# L3HYPDH, trans-L-3-hydroxyproline dehydratase in Equus caballus

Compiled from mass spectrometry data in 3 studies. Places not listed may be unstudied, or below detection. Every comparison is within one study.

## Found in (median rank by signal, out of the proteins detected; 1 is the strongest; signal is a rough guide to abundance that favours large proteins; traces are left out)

• articular cartilage: no. 1700 of 3000 (1 study)
• right atrium: no. 1700 of 3000 (1 study)
• superficial digital flexor tendon: no. 2300 of 4600 (1 study)
• deep digital flexor tendon: no. 2200 of 3900 (1 study)
• common digital extensor tendon: no. 2200 of 3800 (1 study)
• left atrium: no. 2000 of 3100 (1 study)